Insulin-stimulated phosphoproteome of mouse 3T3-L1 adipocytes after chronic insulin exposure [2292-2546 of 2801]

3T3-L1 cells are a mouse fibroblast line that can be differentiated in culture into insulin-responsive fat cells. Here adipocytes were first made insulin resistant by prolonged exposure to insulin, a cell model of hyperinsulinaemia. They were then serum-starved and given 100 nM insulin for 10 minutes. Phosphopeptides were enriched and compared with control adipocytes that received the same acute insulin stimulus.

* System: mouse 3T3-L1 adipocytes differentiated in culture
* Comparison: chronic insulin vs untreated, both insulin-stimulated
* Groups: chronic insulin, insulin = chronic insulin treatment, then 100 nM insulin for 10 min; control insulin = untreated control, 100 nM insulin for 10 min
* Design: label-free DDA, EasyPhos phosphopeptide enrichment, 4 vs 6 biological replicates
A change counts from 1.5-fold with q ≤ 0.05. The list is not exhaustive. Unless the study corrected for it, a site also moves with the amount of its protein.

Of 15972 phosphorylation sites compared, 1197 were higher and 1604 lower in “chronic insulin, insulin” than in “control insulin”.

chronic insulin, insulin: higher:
gene_name	site	accession	protein_name	factor
Map2	S1783	P20357	Microtubule-associated protein 2	1.5×
Cope	S13	O89079	Coatomer subunit epsilon	1.5×
Tmod3	S25	Q9JHJ0	Tropomodulin-3	1.5×
Uprt	S23 and/or S25	B1AVZ0	Uracil phosphoribosyltransferase homolog	1.5×
Cbarp	S520 and/or S524	Q66L44	Voltage-dependent calcium channel beta subunit-associated regulatory protein	1.5×
Cdkn1b	S10	P46414	Cyclin-dependent kinase inhibitor 1B	1.5×
Klf16	T51	P58334	Krueppel-like factor 16	1.5×
Lrrc47	T521	Q505F5	Leucine-rich repeat-containing protein 47	1.5×
Rab11fip5	S296	Q8R361	Rab11 family-interacting protein 5	1.5×
Ncor1	S1207	Q60974	Nuclear receptor corepressor 1	1.5×
Srrm2	S2535	Q8BTI8	Serine/arginine repetitive matrix protein 2	1.5×
Sipa1l2	S1478	Q80TE4	Signal-induced proliferation-associated 1-like protein 2	1.5×
Mia3	S1766	Q8BI84	Transport and Golgi organization protein 1 homolog	1.5×
Vps4b	S102	P46467	Vacuolar protein sorting-associated protein 4B	1.5×
Acin1	S479	Q9JIX8	Apoptotic chromatin condensation inducer in the nucleus	1.5×
Eif4enif1	S586	Q9EST3	Eukaryotic translation initiation factor 4E transporter	1.5×
Map4	S630	P27546	Microtubule-associated protein 4	1.5×
Dync1li1	S510	Q8R1Q8	Cytoplasmic dynein 1 light intermediate chain 1	1.5×
Srsf4	S453 and/or S455 and/or S457	Q8VE97	Serine/arginine-rich splicing factor 4	1.5×
Rbm10	S89	Q99KG3	RNA-binding protein 10	1.5×
Eno1	S263	P17182	Alpha-enolase	1.5×
Thrap3	S248	Q569Z6	Thyroid hormone receptor-associated protein 3	1.5×
Mxra7	S79	Q9CZH7	Matrix-remodeling-associated protein 7	1.5×
Clip2	S295	Q9Z0H8	CAP-Gly domain-containing linker protein 2	1.5×
Med1	S1403	Q925J9	Mediator of RNA polymerase II transcription subunit 1	1.5×
Prkab2	T39	Q6PAM0	5'-AMP-activated protein kinase subunit beta-2	1.5×
Zeb2	S778	Q9R0G7	Zinc finger E-box-binding homeobox 2	1.5×
Akap9	S3057 and/or T3068 and/or T3069	Q70FJ1	A-kinase anchor protein 9	1.5×
Vamp3	S15	P63024	Vesicle-associated membrane protein 3	1.5×
Zc3h4	S1276	Q6ZPZ3	Zinc finger CCCH domain-containing protein 4	1.5×
Znf609	S577	Q8BZ47	Zinc finger protein 609	1.5×
Bcar1	S643	Q61140	Breast cancer anti-estrogen resistance protein 1	1.5×
Thrap3	S679	Q569Z6	Thyroid hormone receptor-associated protein 3	1.5×
Hnrnpa3	S359	Q8BG05	Heterogeneous nuclear ribonucleoprotein A3	1.5×
Zc3h4	S1270	Q6ZPZ3	Zinc finger CCCH domain-containing protein 4	1.5×
Pgk1	S354	P09411	Phosphoglycerate kinase 1	1.5×
Irf2bp2	S169	E9Q1P8	Interferon regulatory factor 2-binding protein 2	1.5×
Cep350	S1812	E9Q309	Centrosome-associated protein 350	1.5×
Ncor1	S1772	Q60974	Nuclear receptor corepressor 1	1.5×
Lima1	S467	Q9ERG0	LIM domain and actin-binding protein 1	1.5×
Bet1	S50	O35623	BET1 homolog	1.5×
Atxn2	S435	O70305	Ataxin-2	1.5×
Tspyl1	S3	O88852	Testis-specific Y-encoded-like protein 1	1.5×
Tjap1	S442	Q9DCD5	Tight junction-associated protein 1	1.5×
Chmp1a	S182	Q921W0	Charged multivesicular body protein 1a	1.5×
Eif4enif1	S563	Q9EST3	Eukaryotic translation initiation factor 4E transporter	1.5×
Nktr	S1195	P30415	NK-tumor recognition protein	1.5×
Mcrip1	S21	Q3UGS4	Mapk-regulated corepressor-interacting protein 1	1.5×
Nelfe	S181	P19426	Negative elongation factor E	1.5×
Acin1	S729	Q9JIX8	Apoptotic chromatin condensation inducer in the nucleus	1.5×
Akap8	S453	Q9DBR0	A-kinase anchor protein 8	1.5×
Akap12	S543	Q9WTQ5	A-kinase anchor protein 12	1.5×

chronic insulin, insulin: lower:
gene_name	residue	protein_id	protein_name	factor
Lyst	S866	P97412	Lysosomal-trafficking regulator	1.9×
Phb2	S293	O35129	Prohibitin-2	1.9×
Son	S2027 and/or S2029 and/or S2031	Q9QX47	Protein SON	1.9×
Wac	S265	Q924H7	WW domain-containing adapter protein with coiled-coil	1.9×
Raver1	S576	Q9CW46	Ribonucleoprotein PTB-binding 1	1.9×
Nktr	S958	P30415	NK-tumor recognition protein	1.9×
Mff	S131	Q6PCP5	Mitochondrial fission factor	1.9×
Irs1	Y608	P35569	Insulin receptor substrate 1	1.9×
Pdap1	S176	Q3UHX2	28 kDa heat- and acid-stable phosphoprotein	1.9×
Esyt2	S661	Q3TZZ7	Extended synaptotagmin-2	1.9×
Nup153	S822	E9Q3G8	Nuclear pore complex protein Nup153	1.9×
Itpr1	S1588	P11881	Inositol 1,4,5-trisphosphate-gated calcium channel ITPR1	1.9×
Mavs	S186	Q8VCF0	Mitochondrial antiviral-signaling protein	1.9×
Stard3nl	S193	Q9DCI3	STARD3 N-terminal-like protein	1.9×
Rab3il1	S169	Q8VDV3	Guanine nucleotide exchange factor for Rab-3A	1.9×
Ttc7b	S678	E9Q6P5	Tetratricopeptide repeat protein 7B	1.9×
Ankrd50	T181 and/or S189	A6H6J9	Ankyrin repeat domain 50	1.9×
Rragc	S2	Q99K70	Ras-related GTP-binding protein C	1.9×
Igbp1	S291	Q61249	Immunoglobulin-binding protein 1	1.9×
Prp4k	S431	Q61136	Serine/threonine-protein kinase PRP4 homolog	1.9×
Herc1	S1491	E9PZP8	HECT-type E3 ubiquitin transferase	1.9×
Slc2a4	S488	P14142	Solute carrier family 2, facilitated glucose transporter member 4	1.9×
Cbx4	S182	O55187	E3 SUMO-protein ligase CBX4	1.9×
Tank	T293	P70347	TRAF family member-associated NF-kappa-B activator	1.9×
Agap3	S573	Q8VHH5	Arf-GAP with GTPase, ANK repeat and PH domain-containing protein 3	1.9×
Arhgap29	S561	Q8CGF1	Rho GTPase-activating protein 29	1.9×
Palld	S779	Q9ET54	Palladin	1.9×
Gpn1	S314	Q8VCE2	GPN-loop GTPase 1	1.9×
Akt1	S129	P31750	RAC-alpha serine/threonine-protein kinase	1.9×
Skic2	S240	Q6NZR5	Superkiller complex protein 2	1.9×
Irs2	S556	P81122	Insulin receptor substrate 2	1.9×
Srrm2	S1338	Q8BTI8	Serine/arginine repetitive matrix protein 2	1.9×
Mprip	S617	P97434	Myosin phosphatase Rho-interacting protein	1.9×
Ppp4r2	S226	Q0VGB7	Serine/threonine-protein phosphatase 4 regulatory subunit 2	1.9×
Gpr155	S835	A2AWR3	Lysosomal cholesterol signaling protein	1.9×
Smarca2	S166	Q6DIC0	SWI/SNF-related matrix-associated actin-dependent regulator of chromatin subfamily A member 2	1.9×
Cnot4	S432	Q8BT14	CCR4-NOT transcription complex subunit 4	1.9×
Jund	S90	P15066	Transcription factor JunD	1.9×
Pdzd2	S1985	E9Q1M1	PDZ domain-containing protein 2	1.9×
Ttf1	S457	Q62187	Transcription termination factor 1	1.9×
Gsk3b	S9	Q9WV60	Glycogen synthase kinase-3 beta	1.9×
Larp7	S253	Q05CL8	La-related protein 7	1.9×
Phip	S1281 and/or S1283	Q8VDD9	PH-interacting protein	1.9×
Nhsl2	S800	B1AXH1	NHS-like protein 2	1.9×
Zzef1	S1538	Q5SSH7	Zinc finger ZZ-type and EF-hand domain-containing protein 1	1.9×
Pitpnm1	S621	O35954	Membrane-associated phosphatidylinositol transfer protein 1	1.9×
Phf2	S893	Q9WTU0	Lysine-specific demethylase PHF2	1.9×
Srrm2	T1370	Q8BTI8	Serine/arginine repetitive matrix protein 2	1.9×
Pikfyve	S307	Q9Z1T6	1-phosphatidylinositol 3-phosphate 5-kinase	1.9×
Dync1i2	S81	O88487	Cytoplasmic dynein 1 intermediate chain 2	1.9×
Acly	S457	Q91V92	ATP-citrate synthase	1.9×
Arhgef2	S955	Q60875	Rho guanine nucleotide exchange factor 2	1.9×
Stk3	S391	Q9JI10	Serine/threonine-protein kinase 3	1.9×
Ccdc61	S332	Q3UJV1	Centrosomal protein CCDC61	1.9×
Tns2	S481	Q8CGB6	Tensin-2	1.9×
Larp7	S256	Q05CL8	La-related protein 7	1.9×
Cdk14	S24	O35495	Cyclin-dependent kinase 14	1.9×
Sec14l1	S578	A8Y5H7	SEC14-like protein 1	1.9×
Pds5b	S1281	Q4VA53	Sister chromatid cohesion protein PDS5 homolog B	1.9×
Kank1	S325	E9Q238	KN motif and ankyrin repeat domains 1	1.9×
MGI:2140680	S122	Q80WR5	UPF0688 protein C1orf174 homolog	1.9×
Rtkn	S106	Q8C6B2	Rhotekin	1.9×
Arfgef2	S1518	A2A5R2	Brefeldin A-inhibited guanine nucleotide-exchange protein 2	1.9×
Sh3bp1	S632	P55194	SH3 domain-binding protein 1	1.9×
Obsl1	S10	D3YYU8	Obscurin-like protein 1	1.9×
Ttc3	S1060	O88196	E3 ubiquitin-protein ligase TTC3	1.9×
Tmem45b	S275	Q8VCZ2	Transmembrane protein 45B	1.9×
Irs2	Y970	P81122	Insulin receptor substrate 2	1.9×
Slc16a1	S482	P53986	Monocarboxylate transporter 1	1.9×
Tom1l2	S394	Q5SRX1	TOM1-like protein 2	1.9×
Wrn	S1044	O09053	Bifunctional 3'-5' exonuclease/ATP-dependent helicase WRN	1.9×
Igf1r	Y1167	Q60751	Insulin-like growth factor 1 receptor	1.9×
Mindy2	S7	Q6PDI6	Ubiquitin carboxyl-terminal hydrolase MINDY-2	1.9×
Frat1	S243	P70339	Proto-oncogene FRAT1	1.9×
Pitpnm2	S688	Q6ZPQ6	Membrane-associated phosphatidylinositol transfer protein 2	1.9×
Clmn	S419	Q8C5W0	Calmin	1.9×
Tns2	S931	Q8CGB6	Tensin-2	1.9×
Nfia	T378	Q02780	Nuclear factor 1 A-type	1.9×
Paxbp1	S566	P58501	PAX3- and PAX7-binding protein 1	1.9×
Nfia	T370	Q02780	Nuclear factor 1 A-type	1.9×
Braf	S135	P28028	Serine/threonine-protein kinase B-raf	1.9×
Rbm7	S136	Q9CQT2	RNA-binding protein 7	1.9×
Trpm7	S1292	Q923J1	Transient receptor potential cation channel subfamily M member 7	1.9×
Rptor	S859	Q8K4Q0	Regulatory-associated protein of mTOR	1.8×
Smcr8	S416	Q3UMB5	Guanine nucleotide exchange protein SMCR8	1.8×
Srrm2	S1927	Q8BTI8	Serine/arginine repetitive matrix protein 2	1.8×
Arhgef17	S486	Q80U35	Rho guanine nucleotide exchange factor 17	1.8×
Niban1	S580	Q3UW53	Protein Niban 1	1.8×
Fam91a1	S671	Q3UVG3	Protein FAM91A1	1.8×
Mknk2	S446	Q8CDB0	MAP kinase-interacting serine/threonine-protein kinase 2	1.8×
Ubr4	S457	A2AN08	E3 ubiquitin-protein ligase UBR4	1.8×
Mta1	S449	Q8K4B0	Metastasis-associated protein MTA1	1.8×
Srrm2	S1924	Q8BTI8	Serine/arginine repetitive matrix protein 2	1.8×
Tbc1d4	S577	Q8BYJ6	TBC1 domain family member 4	1.8×
Atrx	S1335	Q61687	Transcriptional regulator ATRX	1.8×
Cdk13	T871	Q69ZA1	Cyclin-dependent kinase 13	1.8×
Tex264	S243	E9Q137	Testis-expressed protein 264 homolog	1.8×
Tnk2	Y842	O54967	Activated CDC42 kinase 1	1.8×
Sox5	T413	P35710	Transcription factor SOX-5	1.8×
Irs1	S498	P35569	Insulin receptor substrate 1	1.8×
Bltp3b	S952	A2RSJ4	Bridge-like lipid transfer protein family member 3B	1.8×
Usp15	S229	Q8R5H1	Ubiquitin carboxyl-terminal hydrolase 15	1.8×
Myo1c	S1041	Q9WTI7	Unconventional myosin-Ic	1.8×
Nedd4	S309	P46935	E3 ubiquitin-protein ligase NEDD4	1.8×
Htt	S398 and/or S411	P42859	Huntingtin	1.8×
Gnpat	Y24	P98192	Dihydroxyacetone phosphate acyltransferase	1.8×
Larp4	S69	Q8BWW4	La-related protein 4	1.8×
Trappc12	S338	Q8K2L8	Trafficking protein particle complex subunit 12	1.8×
Tbc1d22b	S154	Q80VE5	TBC1 domain family, member 22B	1.8×
Ivns1abp	S338	Q920Q8	Influenza virus NS1A-binding protein homolog	1.8×
Prp4k	S240 and/or S242	Q61136	Serine/threonine-protein kinase PRP4 homolog	1.8×
Deptor	S235	Q570Y9	DEP domain-containing mTOR-interacting protein	1.8×
Ctnnb1	S552	Q02248	Catenin beta-1	1.8×
Prp4k	S292 and/or S294	Q61136	Serine/threonine-protein kinase PRP4 homolog	1.8×
Map1a	S2209	Q9QYR6	Microtubule-associated protein 1A	1.8×
Rapgef2	S1079	Q8CHG7	Rap guanine nucleotide exchange factor 2	1.8×
Sgta	S307	Q8BJU0	Small glutamine-rich tetratricopeptide repeat-containing protein alpha	1.8×
Klc4	S611	Q9DBS5	Kinesin light chain 4	1.8×
Atp11c	S1105	Q9QZW0	Phospholipid-transporting ATPase 11C	1.8×
Tbc1d10b	S673	Q8BHL3	TBC1 domain family member 10B	1.8×
Adcy6	S573	Q01341	Adenylate cyclase type 6	1.8×
Atrx	S590	Q61687	Transcriptional regulator ATRX	1.8×
Mta3	S547	Q924K8	Metastasis-associated protein MTA3	1.8×
Gtpbp1	S17	O08582	GTP-binding protein 1	1.8×
Mta3	S425	Q924K8	Metastasis-associated protein MTA3	1.8×
Aaas	S495	P58742	Aladin	1.8×
Slc15a4	S281	Q91W98	Solute carrier family 15 member 4	1.8×
Rfc1	S155	P35601	Replication factor C subunit 1	1.8×
Ndufs7	S39	Q9DC70	NADH dehydrogenase [ubiquinone] iron-sulfur protein 7, mitochondrial	1.8×
Sh3bp5l	S30	Q99LH9	SH3 domain-binding protein 5-like	1.8×
Mta1	S576	Q8K4B0	Metastasis-associated protein MTA1	1.8×
Caskin2	S471	Q8VHK1	Caskin-2	1.8×
Wiz	S1029	O88286	Protein Wiz	1.8×
Ankhd1	S1678	E9PUR0	Ankyrin repeat and KH domain containing 1	1.8×
Kif1b	S1659	Q60575	Kinesin-like protein KIF1B	1.8×
Rreb1	S1629	Q3UH06	Ras-responsive element-binding protein 1	1.8×
Slc25a4	S42	P48962	ADP/ATP translocase 1	1.8×
Cav1	Y14	P49817	Caveolin-1	1.8×
Ppip5k1	S939	A2ARP1	Inositol hexakisphosphate and diphosphoinositol-pentakisphosphate kinase 1	1.8×
Zc3hc1	S406	Q80YV2	Zinc finger C3HC-type protein 1	1.8×
Nfatc4	S311	Q8K120	Nuclear factor of activated T-cells, cytoplasmic 4	1.8×
Trip11	S635	E9Q512	Thyroid hormone receptor interactor 11	1.8×
Sik2	S587	Q8CFH6	Serine/threonine-protein kinase SIK2	1.8×
Abhd15	S425	Q5F2F2	Protein ABHD15	1.8×
Srrm2	S1497	Q8BTI8	Serine/arginine repetitive matrix protein 2	1.8×
Baz1b	S706 and/or S709	Q9Z277	Tyrosine-protein kinase BAZ1B	1.8×
Utrn	S3295	E9Q6R7	Utrophin	1.8×
Palld	S901	Q9ET54	Palladin	1.8×
Cnksr3	S383	Q8BMA3	Connector enhancer of kinase suppressor of ras 3	1.8×
Map1a	S1159	Q9QYR6	Microtubule-associated protein 1A	1.8×
Cobll1	S521	Q3UMF0	Cordon-bleu protein-like 1	1.8×
Bbx	S242	Q8VBW5	HMG box transcription factor BBX	1.8×
Tns2	S648	Q8CGB6	Tensin-2	1.8×
Trpm7	S1300	Q923J1	Transient receptor potential cation channel subfamily M member 7	1.8×
Plekhg3	S502	Q4VAC9	Pleckstrin homology domain-containing family G member 3	1.8×
Mkrn2	S139	Q9ERV1	E3 ubiquitin-protein ligase makorin-2	1.8×
Wwc2	S269	Q6NXJ0	Protein WWC2	1.8×
Sh3bp2	S414	Q06649	SH3 domain-binding protein 2	1.8×
Srrm2	S1832 and/or S1834 and/or T1836	Q8BTI8	Serine/arginine repetitive matrix protein 2	1.8×
Fkbp15	S344	Q6P9Q6	FK506-binding protein 15	1.8×
Srrm2	T1390	Q8BTI8	Serine/arginine repetitive matrix protein 2	1.8×
Kif1b	S1057	Q60575	Kinesin-like protein KIF1B	1.8×
Stard13	S572	Q923Q2	StAR-related lipid transfer protein 13	1.8×
Dmtn	S87	Q9WV69	Dematin	1.8×
Lrrc47	S430	Q505F5	Leucine-rich repeat-containing protein 47	1.8×
Zc3hc1	S343	Q80YV2	Zinc finger C3HC-type protein 1	1.8×
Gramd1a	S269	Q8VEF1	Protein Aster-A	1.8×
Pxn	S83	Q8VI36	Paxillin	1.8×
Chd1	S1678	P40201	Chromodomain-helicase-DNA-binding protein 1	1.8×
Ttc7b	S160	E9Q6P5	Tetratricopeptide repeat protein 7B	1.8×
Atrx	S912	Q61687	Transcriptional regulator ATRX	1.8×
Numa1	S398	E9Q7G0	Nuclear mitotic apparatus protein 1	1.8×
Esyt2	S682	Q3TZZ7	Extended synaptotagmin-2	1.8×
Cdc23	S588	Q8BGZ4	Cell division cycle protein 23 homolog	1.8×
Sin3a	S1113	Q60520	Paired amphipathic helix protein Sin3a	1.8×
Znf423	S1168	Q80TS5	Zinc finger protein 423	1.8×
Brsk2	T432 and/or S436	Q69Z98	Serine/threonine-protein kinase BRSK2	1.8×
Myo9b	S1175	Q9QY06	Unconventional myosin-IXb	1.8×
Wdr59	S564	Q8C0M0	GATOR2 complex protein WDR59	1.8×
Pdzd2	S947	E9Q1M1	PDZ domain-containing protein 2	1.8×
Znf106	T1331	O88466	Zinc finger protein 106	1.8×
Slc9a1	S603	Q61165	Sodium/hydrogen exchanger 1	1.8×
Copb2	S860	O55029	Coatomer subunit beta'	1.8×
Nup153	S615	E9Q3G8	Nuclear pore complex protein Nup153	1.8×
Pds5b	S1381	Q4VA53	Sister chromatid cohesion protein PDS5 homolog B	1.8×
Matr3	S208	Q8K310	Matrin-3	1.7×
Carmil1	S1103	Q6EDY6	F-actin-uncapping protein LRRC16A	1.7×
Tnks1bp1	T131	P58871	182 kDa tankyrase-1-binding protein	1.7×
Hdgfl2	S450	Q3UMU9	Hepatoma-derived growth factor-related protein 2	1.7×
Map1a	T1162	Q9QYR6	Microtubule-associated protein 1A	1.7×
Pcm1	S384	Q9R0L6	Pericentriolar material 1 protein	1.7×
Atxn2	S593	O70305	Ataxin-2	1.7×
Nup98	S1027	Q6PFD9	Nuclear pore complex protein Nup98-Nup96	1.7×
Mid1ip1	T66	Q9CQ20	Mid1-interacting protein 1	1.7×
Usp24	Y50	B1AY13	Ubiquitin carboxyl-terminal hydrolase 24	1.7×
Znf652	S57	Q5DU09	Zinc finger protein 652	1.7×
Mideas	S456	E9Q2I4	Mitotic deacetylase associated SANT domain protein	1.7×
Xpc	S93	P51612	DNA repair protein complementing XP-C cells homolog	1.7×
Mical3	S1307	Q8CJ19	[F-actin]-monooxygenase MICAL3	1.7×
Srrm2	S1649	Q8BTI8	Serine/arginine repetitive matrix protein 2	1.7×
Lemd2	S145	Q6DVA0	LEM domain-containing protein 2	1.7×
Plekhm1	S491	Q7TSI1	Pleckstrin homology domain-containing family M member 1	1.7×
Szt2	S722	A2A9C3	KICSTOR complex protein SZT2	1.7×